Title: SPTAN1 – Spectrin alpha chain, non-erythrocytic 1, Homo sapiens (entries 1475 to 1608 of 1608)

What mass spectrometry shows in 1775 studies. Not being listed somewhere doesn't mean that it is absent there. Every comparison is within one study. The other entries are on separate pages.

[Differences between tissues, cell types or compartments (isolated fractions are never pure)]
• MAIT cells vs non-MAIT CD8+ T cells [FACS-sorted T cell populations from peripheral blood of healthy adult volunteers]: 1.9-fold lower (n=3)
• nucleus vs cytosol, resting cells [Homo sapiens CD4+ T cells]: 4-fold higher (n=3)
• DCX-YFP high vs DCX-YFP negative cells, time point 1 [FACS-sorted cells from human cerebral organoids carrying a DCX-YFP reporter]: 1.9-fold higher (n=3)
• DCX-YFP positive vs negative cells, time point 2 [FACS-sorted cells from human cerebral organoids carrying a DCX-YFP reporter]: 2.6-fold higher (n=3)
• cortical plate vs ventricular zone [microdissected layers of human developing neocortex]: 2.1-fold higher (n=4, technical repeats)
• nucleus vs cytoplasm in mock-infected cells [Homo sapiens cultured cells]: 47-fold higher (n=4)
• exomeres vs extracellular vesicle pellet, 2D culture [conditioned medium of human DiFi colorectal cancer cells]: 4-fold higher (n=3)
• supermeres vs extracellular vesicle pellet, 2D culture [conditioned medium of human DiFi colorectal cancer cells]: 5.1-fold higher (n=3)
• supermeres vs extracellular vesicle pellet, 3D culture [conditioned medium of human DiFi colorectal cancer cells]: 2.1-fold higher (n=3)
• non-vesicular fraction vs small EVs [conditioned medium of human DiFi colorectal cancer cells grown in a 3D hollow-fiber bioreactor]: 10-fold higher (n=4)
• epithelium overlying fibroblastic foci vs IPF alveoli [laser-capture microdissected formalin-fixed lung tissue from humans]: 2.7-fold lower (n=11)
• fibroblastic focus vs adjacent alveoli [Homo sapiens]: 2.1-fold lower (n=6)
• fibroblasts vs iPSCs [Homo sapiens]: 1.4-fold higher (n=3)
• nuclear vs cytoplasmic fraction, mock-infected [Homo sapiens foreskin fibroblasts]: 2.9-fold higher (n=3)
• plasma membrane vs crude membrane in HBMEC/ciB cells [Homo sapiens HBMEC/ciB cells]: 2.1-fold higher (n=3)
• plasma membrane vs crude membrane in hCMEC/D3 cells [Homo sapiens hCMEC/D3 cells]: 2-fold higher (n=3)
• HCT116 vs HCT15 cells, both with BSA vehicle [Homo sapiens]: 2.2-fold lower (n=6)
• nuclear fraction vs cytoplasmic fraction [Homo sapiens HEK293F cells]: 4.8-fold higher (n=4)
• microsomes vs cell lysate [human HEK293T cells expressing cleavable epitope-tagged REEP5]: 1.8-fold lower (n=3)
• microsomes vs cell lysate [human HEK293T cells expressing cleavable epitope-tagged SEC61b]: 2-fold lower (n=3)
• hepatic stellate cells vs hepatocytes [Homo sapiens]: 2-fold lower (n=3)
• HLE cells vs PH5CH hepatocytes [Homo sapiens]: 1.8-fold lower (n=3)
• Huh-7 Lunet hepatoma cells vs HEK293 cells [Homo sapiens]: 3.9-fold higher (n=4)
• HUVECs vs iPSCs [Homo sapiens]: 1.5-fold higher (n=3)
• 100,000 g pellet vs 10,000 g pellet [extracellular vesicles from conditioned medium of human Jurkat cells]: 2.1-fold lower (n=3)
• KURAMOCHI vs OVSAHO cells [Homo sapiens]: 2.4-fold higher (n=6)
• KURAMOCHI vs NIHOVCAR3 cells [Homo sapiens]: 1.6-fold higher (n=6)
• KURAMOCHI vs CAOV3 cells [Homo sapiens]: 1.5-fold lower (n=6)
• CD44-negative GLAST-negative oligodendrocyte-like cells vs CD44-positive GLAST-positive astrocyte-like cells [sorted cells of the IDH1-mutant astrocytoma-derived line LGG275 after growth factor withdrawal]: 1.6-fold lower (n=3)
• liver sinusoidal endothelial cells vs hepatocytes [Homo sapiens]: 2.8-fold lower (n=3)
• MoVes vs small EVs [extracellular vesicles from human MDA-MB-231 breast cancer cells]: 3.6-fold higher (n=3)
• monocytes vs CD8+ T cells [Homo sapiens]: 3.2-fold lower (n=4)
• nucleus vs whole cell input [human neural stem cells]: 2.2-fold higher (n=4)
• nucleus vs cytosol [human neural stem cells]: 2.5-fold higher (n=4)
• hSYN1::dTomato+ neurons vs SOX2::EGFP+ progenitors at day 40 [Homo sapiens]: 1.6-fold higher (n=3)
• hSYN1::dTomato+ neurons vs SOX2::EGFP+ progenitors at day 60 [Homo sapiens]: 1.4-fold higher (n=3)
• islets vs exocrine tissue, non-pregnant [Homo sapiens]: 1.5-fold lower (n=6)
• PC3 vs 22RV1 cells, both vehicle controls in full medium [Homo sapiens]: 6.4-fold higher (n=2)
• large EVs vs small EVs, both from non-demented controls [Homo sapiens prefrontal cortex]: 5.4-fold lower (n=3, technical repeats)
• regulatory T cells vs conventional CD4+ T cells [Homo sapiens]: 1.7-fold lower (n=3)
• SCC-25 cells vs HSC-6 cells [Homo sapiens]: 1.6-fold lower (n=3)
• tumor cell compartment vs stroma compartment, primary tumor [Homo sapiens]: 2.8-fold higher (n=12)
• spinal cord vs cerebral cortex [formalin-fixed paraffin-embedded mid-gestation human fetal brain tissue (14-16 gestational weeks)]: 2.1-fold higher (n=6)
• subacromial bursa vs supraspinatus tendon [Homo sapiens]: 2-fold higher (n=7)
• large extracellular vesicles vs cell lysate [human SW480 colorectal cancer cells]: 1.8-fold higher (n=3)
• small membrane-bound remnants vs cell lysate [human SW480 colorectal cancer cells]: 1.9-fold higher (n=3)
• large extracellular vesicles vs cell lysate [human SW620 colorectal cancer cells]: 2.3-fold higher (n=3)
• small membrane-bound remnants vs cell lysate [human SW620 colorectal cancer cells]: 1.6-fold higher (n=3)
• extracellular vesicles vs whole cell lysate [Homo sapiens trophectoderm stem cells]: 2.4-fold lower (n=6)
• whole adipose tissue vs stromal vascular fraction [Homo sapiens]: 1.7-fold higher (n=7)

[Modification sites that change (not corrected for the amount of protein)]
• K1023 acetylation (Q13813): MS-275 (3 µM, 24 h) vs untreated [human HAP1 cells]: 1.4-fold higher (n=3)
• K1089 acetylation (Q13813): HDAC3 knockout with catalytically inactive HDAC3 vs wild type [human HAP1 cells]: 1.3-fold lower (n=3)
• K1432 ubiquitylation (GlyGly on lysine) (Q13813): atrial fibrillation vs sinus rhythm [left atrial appendage tissue of patients undergoing cardiac valve surgery]: 1.5-fold lower (n=3)
• K1546 acetylation (Q13813): HDAC3 knockout with catalytically inactive HDAC3 vs wild type [human HAP1 cells]: 1.5-fold lower (n=3)
• K1588 acetylation (Q13813): HDAC3 knockout with catalytically inactive HDAC3 vs wild type [human HAP1 cells]: 1.3-fold lower (n=3)
• K1630 acetylation (Q13813): HDAC3 knockout with catalytically inactive HDAC3 vs wild type [human HAP1 cells]: 1.3-fold lower (n=3)
• K1650 acetylation (Q13813): HDAC3 knockout with catalytically inactive HDAC3 vs wild type [human HAP1 cells]: 1.6-fold lower (n=3)
• K1698 acetylation (Q13813): HDAC3 knockout with catalytically inactive HDAC3 vs wild type [human HAP1 cells]: 1.4-fold lower (n=3)
• K1759 acetylation (Q13813): HDAC3 knockout with catalytically inactive HDAC3 vs wild type [human HAP1 cells]: 1.5-fold lower (n=3)
• K1853 acetylation (Q13813): HDAC3 knockout with catalytically inactive HDAC3 vs wild type [human HAP1 cells]: 1.7-fold lower (n=3)
• K2047 acetylation (Q13813): HDAC3 knockout with catalytically inactive HDAC3 vs wild type [human HAP1 cells]: 1.6-fold lower (n=3)
• K2127 acetylation (Q13813): HDAC3 knockout with catalytically inactive HDAC3 vs wild type [human HAP1 cells]: 1.4-fold lower (n=3)
• K227 acetylation (Q13813): HDAC3 knockout with catalytically inactive HDAC3 vs wild type [human HAP1 cells]: 1.7-fold lower (n=3)
• K2349 acetylation (Q13813): HDAC3 knockout with catalytically inactive HDAC3 vs wild type [human HAP1 cells]: 1.4-fold lower (n=3)
• K310 acetylation (Q13813): HDAC3 knockout with catalytically inactive HDAC3 vs wild type [human HAP1 cells]: 1.9-fold lower (n=3)
• K335 acetylation (Q13813): MS-275 (3 µM, 24 h) vs untreated [human HAP1 cells]: 1.4-fold higher (n=3)
• K633 acetylation (Q13813): HDAC3 knockout with catalytically inactive HDAC3 vs wild type [human HAP1 cells]: 1.4-fold lower (n=3)
• K637 acetylation (Q13813): HDAC3 knockout with catalytically inactive HDAC3 vs wild type [human HAP1 cells]: 1.8-fold lower (n=3)
• K662 acetylation (Q13813): HDAC3 knockout with catalytically inactive HDAC3 vs wild type [human HAP1 cells]: 1.4-fold lower (n=3)
• K718 acetylation (Q13813): HDAC3 knockout with catalytically inactive HDAC3 vs wild type [human HAP1 cells]: 1.4-fold lower (n=3)
• K81 acetylation (Q13813): HDAC3 knockout with catalytically inactive HDAC3 vs wild type [human HAP1 cells]: 1.5-fold lower (n=3)
• K864 acetylation (Q13813): HDAC3 knockout with catalytically inactive HDAC3 vs wild type [human HAP1 cells]: 1.4-fold lower (n=3)
• S1029 phosphorylation (Q13813): HBSS starvation (1 h) vs fed DMEM [human A549 cells]: 3-fold higher (n=6)
• S1029 phosphorylation (Q13813): 10% serum (10 min) vs untreated [human cardiac myocytes (HCM) in culture]: 13-fold lower (n=4)
• S1029 phosphorylation (Q13813): 10% serum (10 min) vs untreated [human HaCaT cells]: 5.6-fold lower (n=4)
• S1029 phosphorylation (Q13813): 2 µM rosiglitazone vs solvent control [differentiated human SGBS adipocytes at day 12]: 4.7-fold lower (n=4)
• S1029 phosphorylation (Q13813): differentiated adipocytes (solvent) vs preadipocytes [differentiated human SGBS adipocytes at day 12 vs human SGBS preadipocytes]: 18-fold higher (n=4)
• S1029 phosphorylation (Q13813): SCF (30 min) vs untreated [human skin-derived mast cells cultured from skin]: 16-fold lower (n=3)
• S1029 phosphorylation (Q13813): SCF (30 min) vs untreated [human skin-derived mast cells cultured from foreskin tissue]: 16-fold lower (n=3)
• S1031 phosphorylation (Q13813): hypoxia and glucose deprivation vs normoxia and glucose-replete [human 5637 bladder cancer cells]: 4.5-fold higher (n=3)
• S1031 phosphorylation (Q13813): HBSS starvation (1 h) vs fed DMEM [human A549 cells]: 3-fold higher (n=6)
• S1031 phosphorylation (Q13813): CRP-XL (10 µg/ml, 5 min) vs resting [washed blood platelets from healthy adult volunteers]: 2.8-fold lower (n=5)
• S1031 phosphorylation (Q13813): 10% serum (10 min) vs untreated [human BT-474 cells]: 1.7-fold lower (n=4)
• S1031 phosphorylation (Q13813): 10% serum (10 min) vs untreated [human cardiac myocytes (HCM) in culture]: 10-fold lower (n=4)
• S1031 phosphorylation (Q13813): 10% serum (10 min) vs untreated [human DLD-1 cells]: 2.7-fold lower (n=4)
• S1031 phosphorylation (Q13813): 10% serum (10 min) vs untreated [human HaCaT cells]: 4.6-fold lower (n=4)
• S1031 phosphorylation (Q13813): Salmonella infection (30 min) vs uninfected [human HCT116 cells]: 2.3-fold lower (n=3)
• S1031 phosphorylation (Q13813): Salmonella infection for 2 h vs 30 min [human HCT116 cells]: 3.2-fold higher (n=3)
• S1031 phosphorylation (Q13813): 10% serum (10 min) vs untreated [human HepG2 cells]: 2-fold lower (n=4)
• S1031 phosphorylation (Q13813): cardiac progenitor cell EVs (30 min) vs PBS [human HMEC-1 microvascular endothelial cells]: 2.9-fold higher (n=3)
• S1031 phosphorylation (Q13813): FGF4 (1 h) vs untreated [human MCF-7 breast cancer cells]: 3.8-fold lower (n=3)
• S1031 phosphorylation (Q13813): tamoxifen-resistant (TAMR) vs parental, both serum-starved and unstimulated [human MCF7 breast cancer cells]: 6.3-fold lower (n=3)
• S1031 phosphorylation (Q13813): 10% serum (10 min) vs untreated [human MIA PaCa-2 cells]: 2.9-fold lower (n=4)
• S1031 phosphorylation (Q13813): 10% serum (10 min) vs untreated [human ML-1 cells]: 12-fold lower (n=4)
• S1031 phosphorylation (Q13813): 18 nM carfilzomib (24 h) vs DMSO [human MM.1S multiple myeloma cells]: 3.6-fold lower (n=3)
• S1031 phosphorylation (Q13813): USP7 inhibitor (2 h) vs untreated [human retinal pigment epithelial cells]: 2.1-fold higher (n=3)
• S1031 phosphorylation (Q13813): USP7 inhibitor (4 h) vs untreated [human retinal pigment epithelial cells]: 5.1-fold higher (n=2)
• S1031 phosphorylation (Q13813): okadaic acid vs untreated [human retinal pigment epithelial cells]: 1.3-fold lower (n=3)
• S1031 phosphorylation (Q13813): 2 µM rosiglitazone vs solvent control [differentiated human SGBS adipocytes at day 12]: 4-fold lower (n=4)
• S1031 phosphorylation (Q13813): differentiated adipocytes (solvent) vs preadipocytes [differentiated human SGBS adipocytes at day 12 vs human SGBS preadipocytes]: 20-fold higher (n=4)
• S1031 phosphorylation (Q13813): SCF (30 min) vs untreated [human skin-derived mast cells cultured from skin]: 16-fold lower (n=3)
• S1031 phosphorylation (Q13813): SCF (30 min) vs untreated [human skin-derived mast cells cultured from foreskin tissue]: 16-fold lower (n=3)
• S1031 phosphorylation (Q13813): hypoxia and glucose deprivation vs normoxia and glucose-replete [human T24 bladder cancer cells]: 3-fold higher (n=3)
• S1190 phosphorylation (Q13813): 2 µM rosiglitazone vs solvent control [differentiated human SGBS adipocytes at day 12]: quantified only in rosiglitazone (n=4)
• S1190 phosphorylation (Q13813): differentiated adipocytes (solvent) vs preadipocytes [differentiated human SGBS adipocytes at day 12 vs human SGBS preadipocytes]: quantified only in preadipocytes (n=4)
• S1217 phosphorylation (Q13813): CRP-XL (10 µg/ml, 5 min) vs resting [washed blood platelets from healthy adult volunteers]: 1.4-fold lower (n=5)
• S1217 phosphorylation (Q13813): DYRK1A(WT)-SFB overexpression vs parental [human RPE-1 retinal pigment epithelial cells]: 1.5-fold higher (n=4)
• S1217 phosphorylation (Q13813): 2 µM rosiglitazone vs solvent control [differentiated human SGBS adipocytes at day 12]: 2.1-fold higher (n=4)
• S1217 phosphorylation (Q13813): SCF (8 min) vs untreated [human skin-derived mast cells cultured from skin]: 1.8-fold lower (n=3)
• S1217 phosphorylation (Q13813): SCF (30 min) vs untreated [human skin-derived mast cells cultured from skin]: 2.3-fold lower (n=3)
• S1217 phosphorylation (Q13813): SCF (8 min) vs untreated [human skin-derived mast cells cultured from foreskin tissue]: 1.8-fold lower (n=3)
• S1217 phosphorylation (Q13813): SCF (30 min) vs untreated [human skin-derived mast cells cultured from foreskin tissue]: 2.3-fold lower (n=3)
• S1217 phosphorylation (Q13813): 10 µM ALGERNON (72 h) vs untreated [human U251 glioblastoma cells]: 1.5-fold lower (n=4)
• S1226 phosphorylation (Q13813): 10% serum (10 min) vs untreated [human ML-1 cells]: 5.4-fold higher (n=4)
• S1231 phosphorylation (Q13813): DYRK1A(WT)-SFB overexpression vs parental [human RPE-1 retinal pigment epithelial cells]: 2.7-fold higher (n=4)
• S1231 phosphorylation (Q13813): kinase-dead DYRK1A(K188R)-SFB vs wild-type DYRK1A-SFB overexpression [human RPE-1 retinal pigment epithelial cells]: 3.1-fold lower (n=4)
• S1322 phosphorylation (Q13813): 10% serum (10 min) vs untreated [human cardiac myocytes (HCM) in culture]: 2-fold lower (n=4)
• S1323 phosphorylation (Q13813): 10% serum (10 min) vs untreated [human BT-474 cells]: 1.6-fold lower (n=4)
• S1323 phosphorylation (Q13813): 10% serum (10 min) vs untreated [human cardiac myocytes (HCM) in culture]: 1.5-fold lower (n=4)
• S1323 phosphorylation (Q13813): kinase-dead DYRK1A(K188R)-SFB vs wild-type DYRK1A-SFB overexpression [human RPE-1 retinal pigment epithelial cells]: 1.6-fold lower (n=4)
• S1323 phosphorylation (Q13813): 2 µM rosiglitazone vs solvent control [differentiated human SGBS adipocytes at day 12]: 3.3-fold higher (n=4)
• S1363 phosphorylation (Q13813): 10% serum (10 min) vs untreated [human cardiac myocytes (HCM) in culture]: 2.5-fold lower (n=4)
• S1476 phosphorylation (Q13813): okadaic acid vs untreated [human retinal pigment epithelial cells]: 3.9-fold higher (n=3)
• S1550 phosphorylation (Q13813): DYRK1B-SFB overexpression (doxycycline, 36 h) vs DYRK1B control line [human RPE1 epithelial cells]: 1.8-fold lower (n=2)
• S1615 phosphorylation (Q13813): 10% serum (10 min) vs untreated [human HaCaT cells]: 3.5-fold higher (n=4)
• S2009 phosphorylation (Q13813): 10% serum (10 min) vs untreated [human DLD-1 cells]: 55-fold higher (n=4)
• S572 phosphorylation (Q13813): 10% serum (10 min) vs untreated [human DLD-1 cells]: 1.8-fold lower (n=4)
• S572 phosphorylation (Q13813): DYRK1A(WT)-SFB overexpression vs parental [human RPE-1 retinal pigment epithelial cells]: 2.3-fold higher (n=4)
• S572 phosphorylation (Q13813): kinase-dead DYRK1A(K188R)-SFB vs wild-type DYRK1A-SFB overexpression [human RPE-1 retinal pigment epithelial cells]: 2.2-fold lower (n=4)
• T2095 phosphorylation (Q13813): 10% serum (10 min) vs untreated [human cardiac myocytes (HCM) in culture]: 3.7-fold lower (n=4)
• Y1176 tyrosine phosphorylation (Q13813): CSK inhibitor (15 min) vs DMSO [human HBL1 B-cell lymphoma cells]: 2.3-fold lower (n=3)
• Y1176 tyrosine phosphorylation (Q13813): CSK inhibitor (120 min) vs DMSO [human HBL1 B-cell lymphoma cells]: 3.7-fold lower (n=3)
• Y1176 tyrosine phosphorylation (Q13813): 3-IB-PP1 (15 min) vs DMSO [human TMD8 B-cell lymphoma cells expressing analog-sensitive CSK-T266G]: 2.2-fold higher (n=2)
• Y1261 phosphotyrosine (Q13813): ETC-159 (56 h) vs vehicle [orthotopic xenograft tumours of human HPAF-II pancreatic cancer cells in NSG mice]: quantified only in vehicle (n=5)